## TIMM22, Mitochondrial import inner membrane translocase subunit TIM22 in Sus scrofa

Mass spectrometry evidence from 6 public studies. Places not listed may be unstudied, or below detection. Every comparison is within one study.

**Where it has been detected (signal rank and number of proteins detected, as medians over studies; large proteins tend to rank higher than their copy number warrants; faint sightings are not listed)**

  pituitary gland | no. 3000 of 6400 (1 study)
  caudate nucleus | no. 2700 of 5100 (1 study)
  pancreas | no. 3100 of 6500 (2 studies, 2400 to 3800)
  granulosa cells | no. 2800 of 4300 (1 study)
  cerebral cortex | no. 3100 of 4600 (1 study)
  pancreatic ductal organoids | no. 4200 of 8300 (1 study)